**Homo sapiens N-alpha-acetyltransferase 38, NatC auxiliary subunit (NAA38)**

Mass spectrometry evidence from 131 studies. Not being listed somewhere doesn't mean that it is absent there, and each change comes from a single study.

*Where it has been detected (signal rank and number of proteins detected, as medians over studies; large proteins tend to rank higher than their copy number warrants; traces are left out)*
retina | #1200 of 2100 (1 study)
glioblastoma | #2700 of 8300 (2 studies, 1400 to 4100)
stem cell-derived islets | #2100 of 4700 (1 study)
colon organoids | #2500 of 6800 (1 study)
A549-ACE2 cells (Homo sapiens with Severe acute respiratory syndrome-related coronavirus) | #2300 of 5700 (1 study)
skin organoid epidermis | #2800 of 7100 (1 study)
SCaBER cells | #2400 of 5400 (1 study)
A549-ACE2 cells | #2600 of 5700 (1 study)
embryonic stem cells | #3000 of 7200 (1 study)
lymphoma cell lines | #3600 of 9100 (1 study)
BeWo b30 cells | #2400 of 4000 (1 study)
A549-ACE2 cells (Homo sapiens with Severe acute respiratory syndrome coronavirus 2) | #3100 of 5700 (1 study)
MCF7 cells | #3700 of 8000 (5 studies, 3300 to 5100)
SK-OV-3 cells | #2600 of 3900 (1 study)
HEK293T cells | #3800 of 7800 (10 studies, middle half 3300 to 4900)
cerebral organoids | #3800 of 7800 (1 study)
K029A cells | #3600 of 6600 (1 study)
2-cell embryo | #3400 of 6100 (1 study)
NCI-H929 cells | #4100 of 8500 (1 study)
1321N1 cells | #4600 of 11000 (1 study)
HMC3 cells | #4000 of 8100 (2 studies, 3600 to 4500)
telencephalic organoids | #3400 of 5900 (1 study)
MIA PaCa-2 cells | #3500 of 6100 (1 study)
MEG-01 cells | #3900 of 7400 (1 study)
JJN-3 cells | #4200 of 8400 (1 study)
iPSC-derived cardiac cells | #3800 of 6800 (1 study)
mobilized peripheral blood CD34+ cells | #4200 of 8300 (1 study)
ovarian tumor | #4200 of 8100 (2 studies, 3800 to 4600)
organotypic epidermis | #3800 of 6700 (1 study)
colon | #3300 of 4800 (1 study)
MDA-MB-231 cells | #4600 of 9500 (2 studies, 3500 to 5800)
OVCAR-8 cells | #3800 of 6300 (2 studies, 3400 to 4200)
leukemic stem/progenitor cells | #4200 of 7800 (1 study)
umbilical vein endothelial cells | #3900 of 6500 (1 study)
SW1463 cells | #4500 of 8600 (1 study)
A375 cells | #4100 of 7100 (2 studies, 2100 to 6100)
HCT116 cells | #4700 of 8500 (6 studies, 3900 to 5700)
iPSC-derived cardiomyocytes | #4100 of 6500 (3 studies, 3600 to 4800)
induced pluripotent stem cells | #4600 of 7900 (6 studies, 1700 to 6300)
A549 cells (Homo sapiens with Human adenovirus C serotype 5) | #3900 of 5600 (1 study)
colorectal cancer organoids | #4100 of 6200 (1 study)
Huh7 cells | #5100 of 9800 (3 studies, 5000 to 6900)
U2OS cells | #4500 of 7600 (5 studies, 2600 to 5400)
PSN1 cells | #4900 of 8900 (1 study)
A2780 cells | #4500 of 7300 (1 study)
HEK293 cells | #4900 of 8200 (9 studies, middle half 3300 to 5100)
germinal vesicle oocytes | #4200 of 6000 (1 study)
NCI-H1975 cells | #4900 of 7900 (1 study)
DLD-1 cells | #5300 of 9300 (2 studies, 4300 to 6200)
SW480 cells | #5100 of 8800 (2 studies, 4700 to 5600)
MCF10A cells | #4700 of 7300 (2 studies)
Jurkat cells | #4800 of 7600 (4 studies, 4300 to 5100)
OV81.2 cells | #4700 of 7200 (1 study)
U-87 MG cells | #4800 of 7400 (1 study)
iPSC-derived neuronal cells | #4900 of 7600 (1 study)
BLM cells | #4900 of 7700 (1 study)
iPSC-derived midbrain progenitor cells | #4600 of 6700 (1 study)
A549 cells | #5000 of 8000 (5 studies, 4600 to 5300)
HUVEC | #5000 of 7900 (2 studies, 4300 to 5700)
HT-29 cells | #5200 of 8600 (2 studies, 4500 to 6000)
K562 cells | #4700 of 6900 (5 studies, 2800 to 5400)
GP2d cells | #4700 of 6700 (1 study)
LS1034 cells | #5100 of 7900 (1 study)
NCI-H2030 cells | #5100 of 7900 (1 study)
PANC-1 cells | #5200 of 8200 (2 studies, 5000 to 5400)
Flp-In 293 cells | #5100 of 7700 (1 study)
foreskin fibroblasts | #5400 of 8800 (1 study)
LPS141 cells | #5300 of 8200 (1 study)
aortic endothelial cells | #5600 of 8600 (1 study)
HaCaT cells | #5700 of 9000 (2 studies, 4800 to 6600)
SK-MEL-147 cells | #5400 of 8000 (1 study)
lung endothelial cells | #5600 of 8500 (1 study)
prostate cancer cells | #6000 of 9600 (1 study)
kidney endothelial cells | #5700 of 8500 (1 study)
HepG2 cells | #5700 of 8500 (3 studies, 4000 to 5800)
IMR-90 cells | #5800 of 8500 (1 study)
MDA-MB-468 cells | #6600 of 11000 (1 study)
embryoid bodies | #6200 of 8900 (1 study)
LS180 cells | #7500 of 11000 (1 study)

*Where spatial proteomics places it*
ribosome | SGBS adipocytes, iNeurons, CFBE41o- cells
cytosol | NCI-H2009 cells

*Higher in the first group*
gemcitabine (20 nM, 24 h) vs untreated — human A375 melanoma cells — 1.7x (n=3)
SARS-CoV-2 infection (24 h) vs mock — human Calu-3 cells — 1.4x (n=3)
cortical organoids (BrainPhys medium) vs undifferentiated iPSCs — 10-week cortical organoids differentiated from human induced pluripotent stem cells vs human induced pluripotent stem cells (UCLiOO017-A-1 line) — quantified only in BrainPhys organoid (n=3)
day 8 vs day 0 of neuronal differentiation — H9 human embryonic stem cells differentiating into induced neurons by NGN2 induction — 1.4x (n=2)
day 10 vs day 0 of neuronal differentiation — H9 human embryonic stem cells differentiating into induced neurons by NGN2 induction — 1.3x (n=2)
MALAT1 knockdown vs negative control — human LM3 hepatocellular carcinoma cells — quantified only in MALAT1 knockdown (n=3)
palbociclib alone (enlarged) vs palbociclib plus Torin1 for 6 days — human RPE1 cells arrested in G1 with palbociclib — 1.7x (n=3)
differentiated vs undifferentiated, wild type — human SH-SY5Y neuroblastoma cells — 2.4x (n=3)
temozolomide for 6 days vs untreated — human U251 glioblastoma cells under continuous temozolomide treatment — 1.7x (n=5)
temozolomide for 10 days vs untreated — human U251 glioblastoma cells under continuous temozolomide treatment — 1.7x (n=5)

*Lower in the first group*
chronic heat stress 39 °C for 1 day vs 37 °C, wild type — human HEK293T cells — 1.5x (n=3)
chronic heat stress 39 °C for 4 days vs 37 °C, wild type — human HEK293T cells — 1.6x (n=3)
narciclasine (24 h) vs DMSO — human HMC3 microglial cells — 2.3x (n=3)
Torin2 (24 h) vs DMSO — human HMC3 microglial cells — 2.5x (n=3)
Ngn2-induced neurons (18 days) vs hiPSCs — human hiPSC-derived Ngn2-induced neurons vs human hiPSCs — 2.2x (n=2)
day 60 vs day 5 of maturation, wild type — human iPSC-derived cardiomyocytes — quantified only in WT day 5 (n=3)

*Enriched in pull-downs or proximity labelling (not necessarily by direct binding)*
Kir2.1 Δ314-315 mutant BioID vs transmembrane control BioID — BirA*-FLAG bait BioID streptavidin pull-downs from human Flp-In T-REx 293 cells — quantified only in Kir2.1 mutant (n=3)
GFP-NRBP1 pull-down vs wild-type cells (no GFP), both treated with 0.5 M sorbitol for 30 min — anti-GFP pull-downs from human HEK293 cells — 2.1x (n=5, technical repeats)
AMP-Rlig1 pull-down vs bead control, unstressed cells — pull-downs with recombinant AMP-Rlig1 from lysates of human HEK293 Rlig1-knockout cells vs pull-downs with beads alone from lysates of human HEK293 Rlig1-knockout cells — quantified only in AMP-Rlig1 (n=3)
K57A-Rlig1 pull-down vs bead control, unstressed cells — pull-downs with recombinant K57A-Rlig1 from lysates of human HEK293 Rlig1-knockout cells vs pull-downs with beads alone from lysates of human HEK293 Rlig1-knockout cells — quantified only in K57A-Rlig1 (n=3)
GlcNAz labeling vs no GlcNAz — GlcNAz click-chemistry pull-downs from human HEK293T cells — 4.5x (n=3)
TwinStrep-AMPK alpha1 pull-down vs vector control pull-down — Strep affinity pull-downs from human HEK293T cells — quantified only in AMPK alpha1 bait (n=3)

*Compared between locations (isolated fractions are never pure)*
nucleus vs cytosol, resting cells — Homo sapiens CD4+ T cells — 3.1x lower (n=3)
membrane/organelle fraction vs cytosol, resting cells — Homo sapiens CD4+ T cells — 2.6x lower (n=3)

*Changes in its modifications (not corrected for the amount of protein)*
S18 phosphorylation (Q9BRA0): HBSS starvation (1 h) vs fed DMEM — human A549 cells — 2.2x lower (n=6)
S22 phosphorylation (Q9BRA0): DYRK1B-SFB overexpression (doxycycline, 36 h) vs DYRK1B control line — human RPE1 epithelial cells — 1.6x lower (n=2)
S25 phosphorylation (Q9BRA0): DYRK1B-SFB overexpression (doxycycline, 36 h) vs DYRK1B control line — human RPE1 epithelial cells — 1.4x lower (n=2)
S29 phosphorylation (Q9BRA0): 30 min anti-IgM stimulation vs unstimulated, both with DMSO solvent — human BL-2 Burkitt lymphoma cells — 3.3x lower (n=2)
S29 phosphorylation (Q9BRA0): MRTX1257 (24 h) vs DMSO — human MIA PaCa-2 pancreatic cancer cells — 2.4x higher (n=4)
S29 phosphorylation (Q9BRA0): vvDD-IL2 vaccinia virus infection vs mock — human PANC-1 pancreatic carcinoma cells — 1.7x lower (n=4)
S29 phosphorylation (Q9BRA0): DYRK1B-SFB overexpression (doxycycline, 36 h) vs DYRK1B control line — human RPE1 epithelial cells — 1.4x lower (n=2)
S29 phosphorylation (Q9BRA0): DYRK1A(WT)-SFB overexpression vs parental — human RPE-1 retinal pigment epithelial cells — 2.2x higher (n=4)
S29 phosphorylation (Q9BRA0): kinase-dead DYRK1A(K188R)-SFB vs wild-type DYRK1A-SFB overexpression — human RPE-1 retinal pigment epithelial cells — 1.9x lower (n=4)
S29 phosphorylation (Q9BRA0): 8 days vs 0 min of differentiation — human pluripotent stem cells differentiating into cerebral organoids — 1.6x lower (n=4)